== Human plasma small-molecule anions at peak exercise versus rest in scleroderma with pulmonary arterial hypertension ==

Patients with scleroderma who had pulmonary arterial hypertension confirmed by right-heart catheterization gave EDTA blood at rest and at peak exercise, which was processed to plasma. Pulmonary arterial hypertension limits exercise capacity because the right heart pumps against raised resistance in the lung vessels. Negative-mode LC-MS mainly detects acidic metabolites.

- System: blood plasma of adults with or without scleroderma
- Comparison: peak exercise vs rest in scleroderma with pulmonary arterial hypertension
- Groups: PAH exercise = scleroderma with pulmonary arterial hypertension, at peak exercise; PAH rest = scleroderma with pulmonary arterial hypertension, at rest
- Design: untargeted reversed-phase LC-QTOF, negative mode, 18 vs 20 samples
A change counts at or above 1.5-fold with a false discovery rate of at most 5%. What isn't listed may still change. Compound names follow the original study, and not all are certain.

Of 88 compounds compared, 2 were higher and none lower in “PAH exercise” than in “PAH rest”.

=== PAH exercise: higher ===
- dUMP — 1.8x, 17/18 agree
- Succinic acid — 1.6x, 18/18 agree

Succinic acid goes up at peak exercise, a tricarboxylic acid cycle intermediate that working muscle exports under metabolic stress. The rise in dUMP is less easily explained.